Proteasome endopeptidase complex (PSMA7) in Canis lupus

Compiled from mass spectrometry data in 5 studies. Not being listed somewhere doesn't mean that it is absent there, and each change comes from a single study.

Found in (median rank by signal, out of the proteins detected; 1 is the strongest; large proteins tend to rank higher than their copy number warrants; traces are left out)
  endothelial colony-forming cells: no. 280 of 7200 (1 study)
  mammary tumor: no. 960 of 2000 (1 study)

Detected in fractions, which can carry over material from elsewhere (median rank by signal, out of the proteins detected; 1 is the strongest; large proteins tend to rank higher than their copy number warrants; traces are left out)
  duodenum, mucus: no. 330 of 3300 (1 study)
  ileum, mucus: no. 330 of 3100 (1 study)
  jejunum, mucus: no. 360 of 3500 (1 study)
  cecum, mucus: no. 330 of 2700 (1 study)
  dog uterine stromal cells, extracellular vesicles: no. 360 of 2200 (1 study)
  proximal colon, mucus: no. 440 of 3200 (1 study)
  distal colon, mucus: no. 500 of 3600 (1 study)

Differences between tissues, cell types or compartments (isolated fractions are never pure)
  SEC fraction 3 (EV-enriched) vs intact CSF [pooled cerebrospinal fluid from dogs]: 88x higher (n=3)